== Tb927.2.5160 (chaperone protein DnaJ, putative), Trypanosoma brucei [Tb927.2.5160:mRNA-p1] ==

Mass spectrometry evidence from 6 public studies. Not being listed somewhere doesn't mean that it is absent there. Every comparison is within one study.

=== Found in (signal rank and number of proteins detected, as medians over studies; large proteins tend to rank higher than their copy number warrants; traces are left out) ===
* bloodstream form [no. 78 of 3900 (1 study)]
* cultured cells [no. 260 of 3700 (4 studies, 160 to 350)]

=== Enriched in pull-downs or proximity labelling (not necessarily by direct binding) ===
* TbVPS23 pull-down vs untagged control pull-down [anti-GFP pull-downs from cryomilled Trypanosoma brucei cells]: 4.9x (n=2)